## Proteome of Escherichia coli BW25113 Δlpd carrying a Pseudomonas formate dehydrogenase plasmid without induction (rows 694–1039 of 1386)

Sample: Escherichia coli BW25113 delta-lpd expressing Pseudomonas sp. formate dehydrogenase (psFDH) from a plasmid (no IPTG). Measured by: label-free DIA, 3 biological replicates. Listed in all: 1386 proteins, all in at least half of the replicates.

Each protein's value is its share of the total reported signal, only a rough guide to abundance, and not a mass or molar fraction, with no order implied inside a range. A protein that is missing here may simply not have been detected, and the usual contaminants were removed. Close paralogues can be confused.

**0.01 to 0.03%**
Gene	Name
ahr	Aldehyde reductase Ahr
aidB	Putative acyl-CoA dehydrogenase AidB
amn	AMP nucleosidase
argB	Acetylglutamate kinase
aroA	3-phosphoshikimate 1-carboxyvinyltransferase
aroC	Chorismate synthase
aroL	Shikimate kinase 2
artP	Arginine transport ATP-binding protein ArtP
betB	NAD/NADP-dependent betaine aldehyde dehydrogenase
bglX	Periplasmic beta-glucosidase
bioA	Adenosylmethionine-8-amino-7-oxononanoate aminotransferase
bioD1	ATP-dependent dethiobiotin synthetase BioD 1
blc	Outer membrane lipoprotein Blc
bolA	Protein BolA
cls	Cardiolipin synthase
coaBC	Coenzyme A biosynthesis bifunctional protein CoaBC
codA	Cytosine deaminase
cpdB	2',3'-cyclic-nucleotide 2'-phosphodiesterase/3'-nucleotidase
csrA	Carbon storage regulator
cysB	HTH-type transcriptional regulator CysB
cysH	Phosphoadenosine phosphosulfate reductase
cysM	Cysteine synthase B
cysN	Sulfate adenylyltransferase subunit 1
damX	Protein DamX
ddlA	D-alanine--D-alanine ligase A
dnaN	DNA polymerase III subunit beta
dxs	1-deoxy-D-xylulose-5-phosphate synthase
ecnB	Entericidin B
fdhE	Protein FdhE
folX	D-erythro-7,8-dihydroneopterin triphosphate epimerase
frsA	Esterase FrsA
ftnA	Ferritin-1
ftsA	Cell division protein FtsA
fucO	Lactaldehyde reductase
galE	UDP-glucose 4-epimerase
galK	Galactokinase
gatB	Galactitol-specific phosphotransferase enzyme IIB component
gatD	Galactitol-1-phosphate 5-dehydrogenase
ggt	Gamma-glutamyltranspeptidase
ghrA	Glyoxylate/hydroxypyruvate reductase A
ghrB	Glyoxylate/hydroxypyruvate reductase B
glgX	Glycogen debranching enzyme
glnB	Nitrogen regulatory protein P-II 1
glnQ	Glutamine transport ATP-binding protein GlnQ
glrR	Transcriptional regulatory protein GlrR
gmk	Guanylate kinase
gshA	Glutamate--cysteine ligase
gsiB	Glutathione-binding protein GsiB
hemE	Uroporphyrinogen decarboxylase
hemY	Protein HemY
hisB	Histidine biosynthesis bifunctional protein HisB
hisG	ATP phosphoribosyltransferase
hpt	Hypoxanthine phosphoribosyltransferase
hslV	ATP-dependent protease subunit HslV
htpX	Protease HtpX
ibpA	Small heat shock protein IbpA
iciA	Chromosome initiation inhibitor
ilvE	Branched-chain-amino-acid aminotransferase
lamB	Maltoporin
livK	Leucine-specific-binding protein
lldD	L-lactate dehydrogenase [cytochrome]
lolA	Outer-membrane lipoprotein carrier protein
lpoA	Penicillin-binding protein activator LpoA
lptE	LPS-assembly lipoprotein LptE
lpxC	UDP-3-O-[3-hydroxymyristoyl] N-acetylglucosamine deacetylase
lpxD	UDP-3-O-(3-hydroxymyristoyl)glucosamine N-acyltransferase
mdaB	Modulator of drug activity B
menB	1,4-Dihydroxy-2-naphthoyl-CoA synthase
metN	Methionine import ATP-binding protein MetN
mglA	Galactose/methyl galactoside import ATP-binding protein MglA
mioC	Protein MioC
mlaD	Probable phospholipid ABC transporter-binding protein MlaD
mnmE	tRNA modification GTPase MnmE
moaC	Cyclic pyranopterin monophosphate synthase accessory protein
moeA	Molybdopterin molybdenumtransferase
mog	Molybdopterin adenylyltransferase
mrcB	Penicillin-binding protein 1B
mrp	Protein mrp
msbA	Lipid A export ATP-binding/permease protein MsbA
msbB	Lipid A biosynthesis (KDO)2-(lauroyl)-lipid IVA acyltransferase
mscL	Large-conductance mechanosensitive channel
msrB	Peptide methionine sulfoxide reductase MsrB
murA	UDP-N-acetylglucosamine 1-carboxyvinyltransferase
nagD	Ribonucleotide monophosphatase NagD
nagE	PTS system N-acetylglucosamine-specific EIICBA component
nanA	N-acetylneuraminate lyase
ndh	NADH dehydrogenase
nfnB	Oxygen-insensitive NAD(P)H nitroreductase
nlpA	Lipoprotein 28
nlpI	Lipoprotein NlpI
nnr	Bifunctional NAD(P)H-hydrate repair enzyme Nnr
nrdB	Ribonucleoside-diphosphate reductase 1 subunit beta
nrdR	Transcriptional repressor NrdR
patA	Putrescine aminotransferase
pdxB	Erythronate-4-phosphate dehydrogenase
pdxH	Pyridoxine/pyridoxamine 5'-phosphate oxidase
phnA	Protein PhnA
ppsR	Phosphoenolpyruvate synthase regulatory protein
prc	Tail-specific protease
prmB	50S ribosomal protein L3 glutamine methyltransferase
proB	Glutamate 5-kinase
proC	Pyrroline-5-carboxylate reductase
ptsN	Nitrogen regulatory protein
ptsP	Phosphoenolpyruvate-protein phosphotransferase PtsP
purF	Amidophosphoribosyltransferase
putA	Bifunctional protein PutA
rbfA	Ribosome-binding factor A
rcsB	Transcriptional regulatory protein RcsB
rdgC	Recombination-associated protein RdgC
rfbB	dTDP-glucose 4,6-dehydratase 1
rpmA	50S ribosomal protein L27
rpmG	50S ribosomal protein L33
rpoS	RNA polymerase sigma factor RpoS
rpsN	30S ribosomal protein S14
rsmB	Ribosomal RNA small subunit methyltransferase B
sbmC	DNA gyrase inhibitor
sdhD	Succinate dehydrogenase hydrophobic membrane anchor subunit
selA	L-seryl-tRNA(Sec) selenium transferase
seqA	Negative modulator of initiation of replication
sohB	Probable protease SohB
solA	N-methyl-L-tryptophan oxidase
sspB	Stringent starvation protein B
tdh	L-threonine 3-dehydrogenase
tehB	Tellurite methyltransferase
tesB	Acyl-CoA thioesterase 2
thiF	Sulfur carrier protein ThiS adenylyltransferase
thiM	Hydroxyethylthiazole kinase
trpR	Trp operon repressor
tsaC	Threonylcarbamoyl-AMP synthase
tsaE	tRNA threonylcarbamoyladenosine biosynthesis protein TsaE
ubiE	Ubiquinone/menaquinone biosynthesis C-methyltransferase UbiE
usg	USG-1 protein
uvrD	DNA helicase II
uxaC	Uronate isomerase
xthA	Exodeoxyribonuclease III
xylF	D-xylose-binding periplasmic protein
ybaB	Nucleoid-associated protein YbaB
ybaL	Inner membrane protein YbaL
ybdK	Carboxylate-amine ligase YbdK
ybfF	Esterase YbfF
ybgK	Uncharacterized protein YbgK
ybiS	Probable L,D-transpeptidase YbiS
ybiT	Uncharacterized ABC transporter ATP-binding protein YbiT
ycbL	Uncharacterized protein YcbL
ycbX	Uncharacterized protein YcbX
yccX	Acylphosphatase
ycdY	Chaperone protein YcdY
yceH	UPF0502 protein YceH
yceI	Protein YceI
ychF	Ribosome-binding ATPase YchF
yciE	Protein YciE
yciI	Protein YciI
ydbK	Probable pyruvate-flavodoxin oxidoreductase
ydcH	Uncharacterized protein YdcH
ydgJ	Uncharacterized oxidoreductase YdgJ
ydiZ	Uncharacterized protein YdiZ
yeaD	Putative glucose-6-phosphate 1-epimerase
yebC	Probable transcriptional regulatory protein YebC
yebF	Protein YebF
yecA	Uncharacterized protein YecA
yeiG	S-formylglutathione hydrolase YeiG
yfcZ	UPF0381 protein YfcZ
yggS	UPF0001 protein YggS
ygiW	Protein YgiW
ygjR	Uncharacterized oxidoreductase YgjR
yhbS	Uncharacterized N-acetyltransferase YhbS
yhbW	Uncharacterized protein YhbW
yhbY	RNA-binding protein YhbY
yhhA	Uncharacterized protein YhhA
yhhW	Quercetin 2,3-dioxygenase
yhhX	Uncharacterized oxidoreductase YhhX
yiaF	Uncharacterized protein YiaF
yibN	Uncharacterized protein YibN
yicH	Uncharacterized protein YicH
yihD	Protein YihD
yihI	Der GTPase-activating protein YihI
yihX	Alpha-D-glucose-1-phosphate phosphatase YihX
yiiD	Uncharacterized protein YiiD
yniC	2-deoxyglucose-6-phosphate phosphatase
yohF	Uncharacterized oxidoreductase YohF
yqcA	Uncharacterized protein YqcA
yqfB	UPF0267 protein YqfB
yqgE	UPF0301 protein YqgE
yqhD	Alcohol dehydrogenase YqhD
zapA	Cell division protein ZapA

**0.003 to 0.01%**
Symbol	Description
amyA	Cytoplasmic alpha-amylase
anmK	Anhydro-N-acetylmuramic acid kinase
ansA	L-asparaginase 1
arcB	Aerobic respiration control sensor protein ArcB
argE	Acetylornithine deacetylase
argH	Argininosuccinate lyase
argI	Ornithine carbamoyltransferase chain I
aroE	Shikimate dehydrogenase
asnB	Asparagine synthetase B [glutamine-hydrolyzing]
atpE	ATP synthase subunit c
baeR	Transcriptional regulatory protein BaeR
betT	High-affinity choline transport protein
btuB	Vitamin B12 transporter BtuB
cca	Multifunctional CCA protein
corC	Magnesium and cobalt efflux protein CorC
crl	Sigma factor-binding protein Crl
cyaY	Protein CyaY
cysD	Sulfate adenylyltransferase subunit 2
dapF	Diaminopimelate epimerase
ddlB	D-alanine--D-alanine ligase B
dhaL	PTS-dependent dihydroxyacetone kinase, ADP-binding subunit DhaL
dppB	Dipeptide transport system permease protein DppB
dut	Deoxyuridine 5'-triphosphate nucleotidohydrolase
eco	Ecotin
entB	Isochorismatase
fadM	Long-chain acyl-CoA thioesterase FadM
fdhD	Sulfur carrier protein FdhD
fdsA	Formate dehydrogenase
fdx	2Fe-2S ferredoxin
fepA	Ferrienterobactin receptor
flu	Antigen 43
fnr	Fumarate and nitrate reduction regulatory protein
fruA	PTS system fructose-specific EIIBC component
fruB	Multiphosphoryl transfer protein
glmU	Bifunctional protein GlmU
gmhB	D-glycero-beta-D-manno-heptose-1,7-bisphosphate 7-phosphatase
gpt	Xanthine phosphoribosyltransferase
guaC	GMP reductase
hflD	High frequency lysogenization protein HflD
hflX	
hfq	RNA-binding protein Hfq
hscA	Chaperone protein HscA
hscB	Co-chaperone protein HscB
iaaA	Isoaspartyl peptidase
ilvD	Dihydroxy-acid dehydratase
iscU	Iron-sulfur cluster assembly scaffold protein IscU
ispA	Farnesyl diphosphate synthase
kbl	2-amino-3-ketobutyrate coenzyme A ligase
lgt	Prolipoprotein diacylglyceryl transferase
lhgO	L-2-hydroxyglutarate oxidase LhgO
lolD	Lipoprotein-releasing system ATP-binding protein LolD
lpxA	Acyl-[acyl-carrier-protein]--UDP-N-acetylglucosamine O-acyltransferase
mdtE	Multidrug resistance protein MdtE
melA	Alpha-galactosidase
metI	D-methionine transport system permease protein MetI
mgtA	Magnesium-transporting ATPase, P-type 1
mlaF	Probable phospholipid import ATP-binding protein MlaF
mnmA	tRNA-specific 2-thiouridylase MnmA
moaD	Molybdopterin synthase sulfur carrier subunit
mpl	UDP-N-acetylmuramate:L-alanyl-gamma-D-glutamyl-meso-diaminopimelate ligase
mtfA	Protein MtfA
mukE	Chromosome partition protein MukE
murD	UDP-N-acetylmuramoylalanine--D-glutamate ligase
murE	UDP-N-acetylmuramoyl-L-alanyl-D-glutamate--2,6-diaminopimelate ligase
murG	UDP-N-acetylglucosamine--N-acetylmuramyl-(pentapeptide) pyrophosphoryl-undecaprenol N-acetylglucosamine transferase
nagA	N-acetylglucosamine-6-phosphate deacetylase
nagC	N-acetylglucosamine repressor
nudC	NADH pyrophosphatase
nuoI	NADH-quinone oxidoreductase subunit I
oppA	Periplasmic oligopeptide-binding protein
oxyR	Hydrogen peroxide-inducible genes activator
pflA	Pyruvate formate-lyase 1-activating enzyme
phoB	Phosphate regulon transcriptional regulatory protein PhoB
phoU	Phosphate-specific transport system accessory protein PhoU
plsX	Phosphate acyltransferase
pncC	Nicotinamide-nucleotide amidohydrolase PncC
ppiC	Peptidyl-prolyl cis-trans isomerase C
pstB	Phosphate import ATP-binding protein PstB
pth	Peptidyl-tRNA hydrolase
purD	Phosphoribosylamine--glycine ligase
purE	N5-carboxyaminoimidazole ribonucleotide mutase
purN	Phosphoribosylglycinamide formyltransferase
pyrD	Dihydroorotate dehydrogenase (quinone)
pyrF	Orotidine 5'-phosphate decarboxylase
qorB	Quinone oxidoreductase 2
ravA	
rcsD	Phosphotransferase RcsD
rcsF	Outer membrane lipoprotein RcsF
relA	GTP pyrophosphokinase
rfbD	dTDP-4-dehydrorhamnose reductase
ribB	3,4-dihydroxy-2-butanone 4-phosphate synthase
ribD	Riboflavin biosynthesis protein RibD
rihA	Pyrimidine-specific ribonucleoside hydrolase RihA
rimJ	Ribosomal-protein-alanine acetyltransferase
rimP	Ribosome maturation factor RimP
rlmI	Ribosomal RNA large subunit methyltransferase I
rluD	Ribosomal large subunit pseudouridine synthase D
rnc	Ribonuclease 3
rof	Protein rof
rpoE	ECF RNA polymerase sigma-E factor
rsd	Regulator of sigma D
rsuA	Ribosomal small subunit pseudouridine synthase A
sdaA	L-serine dehydratase 1
sdhC	Succinate dehydrogenase cytochrome b556 subunit
secY	Protein translocase subunit SecY
selB	Selenocysteine-specific elongation factor
smpB	SsrA-binding protein
speE	Spermidine synthase
sufB	FeS cluster assembly protein SufB
sufS	Cysteine desulfurase
suhB	Inositol-1-monophosphatase
tam	Trans-aconitate 2-methyltransferase
tdk	Thymidine kinase
tgt	Queuine tRNA-ribosyltransferase
thrB	Homoserine kinase
trmB	tRNA (guanine-N(7)-)-methyltransferase
trmJ	tRNA (cytidine/uridine-2'-O-)-methyltransferase TrmJ
trpGD	Bifunctional protein TrpGD
tyrR	Transcriptional regulatory protein TyrR
uspD	Universal stress protein D
uvrB	UvrABC system protein B
yadG	Uncharacterized ABC transporter ATP-binding protein YadG
yajL	Chaperone protein YajL
ybdH	Uncharacterized oxidoreductase YbdH
ybeD	UPF0250 protein YbeD
ybgF	Uncharacterized protein YbgF
ybhB	UPF0098 protein YbhB
ybhG	UPF0194 membrane protein YbhG
ybjD	Uncharacterized protein YbjD
yceD	Uncharacterized protein YceD
yciK	Uncharacterized oxidoreductase YciK
ycjY	Uncharacterized protein YcjY
ydcY	Uncharacterized protein YdcY
yddH	Uncharacterized protein YddH
ydeJ	Protein YdeJ
ydhQ	Uncharacterized protein YdhQ
ydhS	Uncharacterized protein YdhS
ydjN	Uncharacterized symporter YdjN
yeaH	UPF0229 protein YeaH
yeeN	Probable transcriptional regulatory protein YeeN
yeiP	Elongation factor P-like protein
yfcG	Disulfide-bond oxidoreductase YfcG
yfeY	Uncharacterized protein YfeY
yffB	Protein YffB
yfgD	Uncharacterized protein YfgD
yfgM	UPF0070 protein YfgM
ygfB	UPF0149 protein YgfB
ygiC	Putative acid--amine ligase YgiC
yhcO	Uncharacterized protein YhcO
yheO	Uncharacterized protein YheO
yhfA	Protein YhfA
yhgF	Protein YhgF
yjcH	Inner membrane protein YjcH
ykgC	Probable pyridine nucleotide-disulfide oxidoreductase YkgC
ynfB	UPF0482 protein YnfB
yqjE	Inner membrane protein YqjE
yraR	Uncharacterized protein YraR
yrdA	Protein YrdA
ytfP	Gamma-glutamylcyclotransferase family protein YtfP
zapD	Cell division protein ZapD
znuA	High-affinity zinc uptake system protein ZnuA